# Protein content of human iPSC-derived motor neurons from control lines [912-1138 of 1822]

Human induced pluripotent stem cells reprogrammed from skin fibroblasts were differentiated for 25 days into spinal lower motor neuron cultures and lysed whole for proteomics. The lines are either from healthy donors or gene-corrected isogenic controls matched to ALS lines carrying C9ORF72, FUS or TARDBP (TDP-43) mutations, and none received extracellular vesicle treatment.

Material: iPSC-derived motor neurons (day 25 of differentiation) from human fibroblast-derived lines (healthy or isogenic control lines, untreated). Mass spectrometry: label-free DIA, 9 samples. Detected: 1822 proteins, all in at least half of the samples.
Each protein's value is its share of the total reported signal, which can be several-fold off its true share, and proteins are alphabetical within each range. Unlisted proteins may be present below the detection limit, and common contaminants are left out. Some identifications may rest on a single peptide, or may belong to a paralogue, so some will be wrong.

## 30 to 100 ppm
  A0A3B3ITX4 – Uncharacterized protein
  ABAT – 4-aminobutyrate aminotransferase, mitochondrial
  ABHD10 – Palmitoyl-protein thioesterase ABHD10, mitochondrial
  ABRACL – Costars family protein ABRACL
  ACIN1 – Apoptotic chromatin condensation inducer in the nucleus
  ACTL6A – Actin-like protein 6A
  ADAR – Double-stranded RNA-specific adenosine deaminase
  ADD1 – Alpha-adducin
  AGPS – Alkyldihydroxyacetonephosphate synthase, peroxisomal
  ALDH1B1 – Aldehyde dehydrogenase X, mitochondrial
  ALDOC – Fructose-bisphosphate aldolase C
  APRT – Adenine phosphoribosyltransferase
  ARPC5L – Actin-related protein 2/3 complex subunit 5-like protein
  ASNS – Asparagine synthetase [glutamine-hydrolyzing]
  ATOX1 – Copper transport protein ATOX1
  ATP2B1 – Plasma membrane calcium-transporting ATPase 1
  ATP5MK – ATP synthase F(0) complex subunit k, mitochondrial
  B4DLN1 – Mitochondrial dicarboxylate carrier
  BAX – Apoptosis regulator BAX
  BCAS2 – Pre-mRNA-splicing factor SPF27
  BZW1 – eIF5-mimic protein 2
  CACYBP – Calcyclin-binding protein
  CAPNS1 – Calpain small subunit 1
  CBR1 – Carbonyl reductase [NADPH] 1
  CCAR1 – Cell division cycle and apoptosis regulator protein 1
  CFI – Complement factor I
  CHCHD6 – MICOS complex subunit
  CHMP4B – Charged multivesicular body protein 4b
  CIAPIN1 – Anamorsin
  CISD1 – CDGSH iron-sulfur domain-containing protein 1
  CKAP5 – Cytoskeleton-associated protein 5
  CLEC16A – Protein CLEC16A
  CMPK1 – UMP-CMP kinase
  CNBP – CCHC-type zinc finger nucleic acid binding protein
  COPE – Coatomer subunit epsilon
  COPS3 – COP9 signalosome complex subunit 3
  COPS5 – COP9 signalosome complex subunit 5
  COPS8 – COP9 signalosome complex subunit 8
  CORO7-PAM16 – Coronin
  COX17 – Cytochrome c oxidase copper chaperone
  CPSF7 – Cleavage and polyadenylation specificity factor subunit 7
  CPT2 – Carnitine O-palmitoyltransferase 2, mitochondrial
  CSTF2 – Cleavage stimulation factor subunit 2
  CTBP2 – C-terminal-binding protein 2
  CTNNA2 – Catenin alpha-2
  CTNNB1 – Catenin beta-1
  CUL3 – Cullin-3
  CYRIB – CYFIP-related Rac1 interactor B
  DCTN3 – Dynactin subunit 3
  DEK – Protein DEK
  DENR – Density-regulated protein
  DFFA – DNA fragmentation factor subunit alpha
  DHCR24 – Delta(24)-sterol reductase
  DHCR7 – 7-dehydrocholesterol reductase
  DNM2 – Dynamin-2
  DPP3 – Dipeptidyl peptidase 3
  DPY30 – Protein dpy-30 homolog
  DR1 – Protein Dr1
  DUSP3 – Dual specificity protein phosphatase 3
  DYNLT1 – Dynein light chain Tctex-type 1
  ECH1 – Delta(3,5)-Delta(2,4)-dienoyl-CoA isomerase, mitochondrial
  ECI1 – Enoyl-CoA delta isomerase 1, mitochondrial
  EEA1 – Early endosome antigen 1
  EIF1B – Eukaryotic translation initiation factor 1b
  EIF2S2 – Eukaryotic translation initiation factor 2 subunit 2
  EIF3E – Eukaryotic translation initiation factor 3 subunit E
  EIF3F – Eukaryotic translation initiation factor 3 subunit F
  EIF3K – Eukaryotic translation initiation factor 3 subunit K
  EIF3L – Eukaryotic translation initiation factor 3 subunit L
  EIF4EBP1 – Eukaryotic translation initiation factor 4E-binding protein 1
  EIF4G1 – Eukaryotic translation initiation factor 4 gamma 1
  EIF4G2 – Eukaryotic translation initiation factor 4 gamma 2
  EIF6 – Eukaryotic translation initiation factor 6
  ELAVL4 – ELAV-like protein
  ENOPH1 – Enolase-phosphatase E1
  ENY2 – Transcription and mRNA export factor ENY2
  ERLIN2 – Erlin-2
  ERO1A – ERO1-like protein alpha
  ETF1 – Eukaryotic peptide chain release factor subunit 1
  EZR – Ezrin
  FADS2 – Acyl-CoA 6-desaturase
  FAF2 – FAS-associated factor 2
  FARSA – Phenylalanine--tRNA ligase alpha subunit
  FBL – rRNA 2'-O-methyltransferase fibrillarin
  FKBP1A – Peptidyl-prolyl cis-trans isomerase FKBP1A
  FKBP2 – Peptidyl-prolyl cis-trans isomerase FKBP2
  FTO – Alpha-ketoglutarate-dependent dioxygenase FTO
  G6PD – Glucose-6-phosphate 1-dehydrogenase
  GCSH – Glycine cleavage system H protein, mitochondrial
  GET3 – ATPase GET3
  GGH – Gamma-glutamyl hydrolase
  GMPS – GMP synthase [glutamine-hydrolyzing]
  GPHN – Gephyrin
  GRIPAP1 – GRIP1-associated protein 1
  GSR – Glutathione reductase, mitochondrial
  HACD3 – Very-long-chain (3R)-3-hydroxyacyl-CoA dehydratase 3
  HSPA12A – Heat shock 70 kDa protein 12A
  IDI1 – Isopentenyl-diphosphate Delta-isomerase 1
  IK – Protein Red
  ILKAP – Integrin-linked kinase-associated serine/threonine phosphatase 2C
  INS – Insulin
  ISYNA1 – Inositol-3-phosphate synthase 1
  KARS1 – Lysine--tRNA ligase
  KLC2 – Kinesin light chain 2
  KRT8 – Keratin, type II cytoskeletal 8
  LARP1 – La-related protein 1
  LBR – Delta(14)-sterol reductase LBR
  LMAN2 – Vesicular integral-membrane protein VIP36
  LRP1 – Prolow-density lipoprotein receptor-related protein 1
  LSM5 – U6 snRNA-associated Sm-like protein LSm5
  LTA4H – Leukotriene A-4 hydrolase
  LYPLA1 – Acyl-protein thioesterase 1
  LZIC – Protein LZIC
  MAT2B – Methionine adenosyltransferase 2 subunit beta
  MCRIP1 – Mapk-regulated corepressor-interacting protein 1
  ME2 – NAD-dependent malic enzyme, mitochondrial
  MESD – LRP chaperone MESD
  MLEC – Malectin
  MSI1 – RNA-binding protein Musashi homolog 1
  MT-CO2 – Cytochrome c oxidase subunit 2
  MXRA7 – Matrix-remodeling-associated protein 7
  MYG1 – MYG1 exonuclease
  NANS – N-acetylneuraminate-9-phosphate synthase
  NAPB – Beta-soluble NSF attachment protein
  NAPG – Gamma-soluble NSF attachment protein
  NAXE – NAD(P)H-hydrate epimerase
  NCALD – Neurocalcin-delta
  NDUFA8 – NADH dehydrogenase [ubiquinone] 1 alpha subcomplex subunit 8
  NDUFS1 – NADH-ubiquinone oxidoreductase 75 kDa subunit, mitochondrial
  NDUFS3 – NADH dehydrogenase [ubiquinone] iron-sulfur protein 3, mitochondrial
  NDUFV2 – NADH dehydrogenase [ubiquinone] flavoprotein 2, mitochondrial
  NOLC1 – Nucleolar and coiled-body phosphoprotein 1
  NPC2 – NPC intracellular cholesterol transporter 2
  NUDT5 – ADP-sugar pyrophosphatase
  NUP62 – Nuclear pore glycoprotein p62
  OCIAD1 – OCIA domain-containing protein 1
  OSBPL8 – Oxysterol-binding protein-related protein 8
  OXCT1 – Succinyl-CoA:3-ketoacid coenzyme A transferase 1, mitochondrial
  OXSR1 – Serine/threonine-protein kinase OSR1
  PCBD1 – Pterin-4-alpha-carbinolamine dehydratase
  PCNA – Proliferating cell nuclear antigen
  PCYOX1 – Prenylcysteine oxidase 1
  PEPD – Xaa-Pro dipeptidase
  PFDN4 – Prefoldin subunit 4
  PPARD – Peroxisome proliferator-activated receptor delta
  PPIL1 – Peptidyl-prolyl cis-trans isomerase-like 1
  PPME1 – Protein phosphatase methylesterase 1
  PPP1R7 – Protein phosphatase 1 regulatory subunit 7
  PPP2CB – Serine/threonine-protein phosphatase 2A catalytic subunit beta isoform
  PPP5C – Serine/threonine-protein phosphatase
  PRAF2 – PRA1 family protein 2
  PRKACA – cAMP-dependent protein kinase catalytic subunit alpha
  PRMT5 – Protein arginine N-methyltransferase 5
  PRPSAP2 – Phosphoribosyl pyrophosphate synthase-associated protein 2
  PSMB3 – Proteasome subunit beta type-3
  PSMB4 – Proteasome subunit beta type-4
  PSMD12 – 26S proteasome non-ATPase regulatory subunit 12
  QARS1 – Glutamine--tRNA ligase
  RAB1B – Ras-related protein Rab-1B
  RAB5C – Ras-related protein Rab-5C
  RABEP1 – Rab GTPase-binding effector protein 1
  RANBP3 – Ran-binding protein 3
  RANGAP1 – Ran GTPase-activating protein 1
  RBM12 – RNA-binding protein 12
  RBM25 – RNA-binding protein 25
  RDX – Radixin
  RNPS1 – RNA-binding protein with serine-rich domain 1
  RPL18A – 60S ribosomal protein L18a
  RPL28 – 60S ribosomal protein L28
  RPL38 – Large ribosomal subunit protein eL38
  RPL39 – Large ribosomal subunit protein eL39
  RPS15 – Small ribosomal subunit protein uS19
  RPS24 – 40S ribosomal protein S24
  SCCPDH – Saccharopine dehydrogenase-like oxidoreductase
  SDHB – Succinate dehydrogenase [ubiquinone] iron-sulfur subunit, mitochondrial
  SEC13 – Protein SEC13 homolog
  SEC61B – Protein transport protein Sec61 subunit beta
  SEPHS1 – Selenide, water dikinase 1
  SEPTIN6 – Septin-6
  SF3A2 – Splicing factor 3A subunit 2
  SH3BGRL – Adapter SH3BGRL
  SLC25A1 – Tricarboxylate transport protein, mitochondrial
  SLC25A11 – Mitochondrial 2-oxoglutarate/malate carrier protein
  SLC2A1 – Solute carrier family 2, facilitated glucose transporter member 1
  SMARCE1 – SWI/SNF-related matrix-associated actin-dependent regulator of chromatin subfamily E member 1
  SMC3 – Structural maintenance of chromosomes protein 3
  SMU1 – WD40 repeat-containing protein SMU1
  SNRPB – Small nuclear ribonucleoprotein-associated proteins B and B'
  SNRPC – U1 small nuclear ribonucleoprotein C
  SNRPD3 – Small nuclear ribonucleoprotein Sm D3
  SNRPF – Small nuclear ribonucleoprotein F
  SNX2 – Sorting nexin-2
  SNX3 – Sorting nexin-3
  SON – Protein SON
  SRPRB – Signal recognition particle receptor subunit beta
  SRSF4 – Serine/arginine-rich splicing factor 4
  STMN2 – Stathmin
  STXBP1 – Syntaxin-binding protein 1
  TCEA1 – Transcription elongation factor A protein 1
  TCEAL5 – Transcription elongation factor A protein-like 5
  TFRC – Transferrin receptor protein 1
  THYN1 – Thymocyte nuclear protein 1
  TIAL1 – Nucleolysin TIAR
  TIMM44 – Mitochondrial import inner membrane translocase subunit TIM44
  TIMM9 – Mitochondrial import inner membrane translocase subunit Tim9
  TIPRL – TIP41-like protein
  TMEM43 – Transmembrane protein 43
  TNKS1BP1 – 182 kDa tankyrase-1-binding protein
  TOMM22 – Mitochondrial import receptor subunit TOM22 homolog
  TPP1 – Tripeptidyl-peptidase 1
  TSC22D3 – TSC22 domain family protein 3
  TSN – Translin
  TTYH3 – Protein tweety homolog 3
  TXNRD1 – Thioredoxin reductase 1, cytoplasmic
  UBE2K – Ubiquitin-conjugating enzyme E2 K
  UBE2V2 – Ubiquitin-conjugating enzyme E2 variant 2
  UBXN7 – UBX domain-containing protein 7
  UFM1 – Ubiquitin-fold modifier 1
  UPF1 – Regulator of nonsense transcripts 1
  UQCRH – Cytochrome b-c1 complex subunit 6, mitochondrial
  USO1 – General vesicular transport factor p115
  VAT1L – Synaptic vesicle membrane protein VAT-1 homolog-like
  VGF – Neurosecretory protein VGF
  WBP11 – WW domain-binding protein 11
  YKT6 – Synaptobrevin homolog YKT6
  YLPM1 – YLP motif-containing protein 1
  YTHDF2 – YTH domain-containing family protein 2